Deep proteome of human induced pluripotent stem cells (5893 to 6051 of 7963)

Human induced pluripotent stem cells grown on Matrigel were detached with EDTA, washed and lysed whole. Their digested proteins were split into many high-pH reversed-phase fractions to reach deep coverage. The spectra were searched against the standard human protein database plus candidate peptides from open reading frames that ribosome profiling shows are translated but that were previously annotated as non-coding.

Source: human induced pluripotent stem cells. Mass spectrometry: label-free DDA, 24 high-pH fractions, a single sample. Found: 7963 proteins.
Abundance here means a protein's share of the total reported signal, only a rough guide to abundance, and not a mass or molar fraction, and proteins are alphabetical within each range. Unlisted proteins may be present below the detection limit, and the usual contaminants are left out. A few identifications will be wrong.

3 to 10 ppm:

| gene | description |
| --- | --- |
| ABHD16A | Phosphatidylserine lipase ABHD16A |
| ACSL1 | Long-chain-fatty-acid--CoA ligase 1 |
| ACTL8 | Actin-like protein 8 |
| ACTR3B | Actin-related protein 3B |
| ACVR2B | Activin receptor type-2B |
| AKR1C3 | Aldo-keto reductase family 1 member C3 |
| ALG8 | Dolichyl pyrophosphate Glc1Man9GlcNAc2 alpha-1,3-glucosyltransferase |
| ANXA1 | Annexin A1 |
| AP4E1 | AP-4 complex subunit epsilon-1 |
| ARHGEF12 | Rho guanine nucleotide exchange factor 12 |
| ARL2BP | ADP-ribosylation factor-like protein 2-binding protein |
| ARMC5 | Armadillo repeat-containing protein 5 |
| ARRB1 | Beta-arrestin-1 |
| ARSA | Arylsulfatase A |
| ATP1B1 | Sodium/potassium-transporting ATPase subunit beta-1 |
| B3GNT2 | N-acetyllactosaminide beta-1,3-N-acetylglucosaminyltransferase 2 |
| BCL10 | B-cell lymphoma/leukemia 10 |
| BCLAF3 | BCLAF1 and THRAP3 family member 3 |
| BORCS7 | BLOC-1-related complex subunit 7 |
| BRIP1 | Fanconi anemia group J protein |
| BRMS1 | Breast cancer metastasis-suppressor 1 |
| C9orf85 | Uncharacterized protein C9orf85 |
| CAMKK2 | Calcium/calmodulin-dependent protein kinase kinase 2 |
| CCDC106 | Coiled-coil domain-containing protein 106 |
| CCDC141 | Coiled-coil domain-containing protein 141 |
| CCP110 | Centriolar coiled-coil protein of 110 kDa |
| CENPI | Centromere protein I |
| CHKB | Choline/ethanolamine kinase |
| CHMP2A | Charged multivesicular body protein 2a |
| CIR1 | Corepressor interacting with RBPJ 1 |
| CNNM2 | Metal transporter CNNM2 |
| CWC25 | Pre-mRNA-splicing factor CWC25 homolog |
| DCAF15 | DDB1- and CUL4-associated factor 15 |
| DESI1 | Desumoylating isopeptidase 1 |
| DOT1L | Histone-lysine N-methyltransferase, H3 lysine-79 specific |
| EFR3A | Protein EFR3 homolog A |
| ELMO1 | Engulfment and cell motility protein 1 |
| FAM8A1 | Protein FAM8A1 |
| FBXW5 | F-box/WD repeat-containing protein 5 |
| FER | Tyrosine-protein kinase Fer |
| FEZ2 | Fasciculation and elongation protein zeta-2 |
| FGD6 | FYVE, RhoGEF and PH domain-containing protein 6 |
| FIGNL1 | Fidgetin-like protein 1 |
| FKRP | Ribitol 5-phosphate transferase FKRP |
| GALNT12 | Polypeptide N-acetylgalactosaminyltransferase 12 |
| GALNT3 | Polypeptide N-acetylgalactosaminyltransferase 3 |
| GPAM | Glycerol-3-phosphate acyltransferase 1, mitochondrial |
| GRPEL2 | GrpE protein homolog 2, mitochondrial |
| IL17RD | Interleukin-17 receptor D |
| INO80D | INO80 complex subunit D |
| JAGN1 | Protein jagunal homolog 1 |
| JAK1 | Tyrosine-protein kinase JAK1 |
| KAT6A | Histone acetyltransferase KAT6A |
| KATNIP | Katanin-interacting protein |
| LAMC3 | Laminin subunit gamma-3 |
| LGALS8 | Galectin-8 |
| LMBR1 | Limb region 1 protein homolog |
| LNPEP | Leucyl-cystinyl aminopeptidase |
| LTBP1 | Latent-transforming growth factor beta-binding protein 1 |
| LYN | Tyrosine-protein kinase Lyn |
| LZIC | Protein LZIC |
| MAD2L1BP | MAD2L1-binding protein |
| MAP4K2 | Mitogen-activated protein kinase kinase kinase kinase 2 |
| MAPKAP1 | Target of rapamycin complex 2 subunit MAPKAP1 |
| MED13L | Mediator of RNA polymerase II transcription subunit 13-like |
| MED19 | Mediator of RNA polymerase II transcription subunit 19 |
| MEGF10 | Multiple epidermal growth factor-like domains protein 10 |
| METTL5 | rRNA N(6)-adenosine-methyltransferase METTL5 |
| MEX3C | RNA-binding E3 ubiquitin-protein ligase MEX3C |
| MMTAG2 | Multiple myeloma tumor-associated protein 2 |
| MNT | Max-binding protein MNT |
| MRPL32 | Large ribosomal subunit protein bL32m |
| MSL1 | Male-specific lethal 1 homolog |
| MTFR1 | Mitochondrial fission regulator 1 |
| MUTYH | Adenine DNA glycosylase |
| MYBL2 | Myb-related protein B |
| NADK | NAD kinase |
| NEDD1 | Protein NEDD1 |
| NEIL2 | Endonuclease 8-like 2 |
| NFE2L3 | Nuclear factor erythroid 2-related factor 3 |
| NID1 | Nidogen-1 |
| NPAT | Protein NPAT |
| NPC2 | NPC intracellular cholesterol transporter 2 |
| NPRL3 | GATOR1 complex protein NPRL3 |
| NRDE2 | Nuclear exosome regulator NRDE2 |
| PAM | Peptidyl-glycine alpha-amidating monooxygenase |
| PANK1 | Pantothenate kinase 1 |
| PCDH18 | Protocadherin-18 |
| PDRG1 | p53 and DNA damage-regulated protein 1 |
| PER1 | Period circadian protein homolog 1 |
| PEX12 | Peroxisome assembly protein 12 |
| PHACTR2 | Phosphatase and actin regulator 2 |
| PHF21A | PHD finger protein 21A |
| PLA2G3 | Group 3 secretory phospholipase A2 |
| PLCB4 | 1-phosphatidylinositol 4,5-bisphosphate phosphodiesterase beta-4 |
| PMS2 | Mismatch repair endonuclease PMS2 |
| PNKD | Probable thioesterase PNKD |
| POLR3H | DNA-directed RNA polymerase III subunit RPC8 |
| PPM1J | Protein phosphatase 1J |
| PPP1R13B | Apoptosis-stimulating of p53 protein 1 |
| PRDM15 | PR domain zinc finger protein 15 |
| PRR11 | Proline-rich protein 11 |
| PURB | Transcriptional regulator protein Pur-beta |
| RBMXL1 | RNA binding motif protein, X-linked-like-1 |
| RIMKLB | Beta-citrylglutamate synthase B |
| RNF11 | RING finger protein 11 |
| RRAS | Ras-related protein R-Ras |
| RTN4R | Reticulon-4 receptor |
| SCPEP1 | Retinoid-inducible serine carboxypeptidase |
| SGO2 | Shugoshin 2 |
| SLBP | Histone RNA hairpin-binding protein |
| SLC25A32 | Solute carrier family 25 member 32 |
| SLC30A5 | Proton-coupled zinc antiporter SLC30A5 |
| SLC4A11 | Solute carrier family 4 member 11 |
| SLC7A3 | Cationic amino acid transporter 3 |
| SLC7A6 | Y+L amino acid transporter 2 |
| SLX4 | Structure-specific endonuclease subunit SLX4 |
| SNX13 | Sorting nexin-13 |
| SPATA2 | Spermatogenesis-associated protein 2 |
| SPHK2 | Sphingosine kinase 2 |
| SPR | Sepiapterin reductase |
| STC2 | Stanniocalcin-2 |
| STYX | Serine/threonine/tyrosine-interacting protein |
| SULT1A4/SULT1A3/SULT1A1/… | Sulfotransferase 1A4 |
| TACC2 | Transforming acidic coiled-coil-containing protein 2 |
| TAF1B | TATA box-binding protein-associated factor RNA polymerase I subunit B |
| TANC1 | Protein TANC1 |
| TBC1D24 | TBC1 domain family member 24 |
| TBKBP1 | TANK-binding kinase 1-binding protein 1 |
| TENT5B | Terminal nucleotidyltransferase 5B |
| TEX264 | Testis-expressed protein 264 |
| TFAM | Transcription factor A, mitochondrial |
| TFE3 | Transcription factor E3 |
| THEMIS2 | Protein THEMIS2 |
| TIMM23/TIMM23B | Mitochondrial import inner membrane translocase subunit Tim23 |
| TIMM9 | Mitochondrial import inner membrane translocase subunit Tim9 |
| TRAF7 | E3 ubiquitin-protein ligase TRAF7 |
| TRIM23 | E3 ubiquitin-protein ligase TRIM23 |
| UBE2J2 | Ubiquitin-conjugating enzyme E2 J2 |
| UBE3B | Ubiquitin-protein ligase E3B |
| ULK3 | Serine/threonine-protein kinase ULK3 |
| UST | Uronyl 2-sulfotransferase |
| VAMP3 | Vesicle-associated membrane protein 3 |
| WDR25 | WD repeat-containing protein 25 |
| XRCC4 | DNA repair protein XRCC4 |
| ZBTB1 | Zinc finger and BTB domain-containing protein 1 |
| ZBTB11 | Zinc finger and BTB domain-containing protein 11 |
| ZC3H10 | Zinc finger CCCH domain-containing protein 10 |
| ZER1 | Protein zer-1 homolog |
| ZIK1 | Zinc finger protein interacting with ribonucleoprotein K |
| ZNF292 | Zinc finger protein 292 |
| ZNF335 | Zinc finger protein 335 |
| ZNF518A | Zinc finger protein 518A |
| ZNF607 | Zinc finger protein 607 |
| ZNF639 | Zinc finger protein 639 |
| ZNF675 | Zinc finger protein 675 |
| ZNF697 | Zinc finger protein 697 |
| ZNF888 | Zinc finger protein 888 |
| ZZZ3 | ZZ-type zinc finger-containing protein 3 |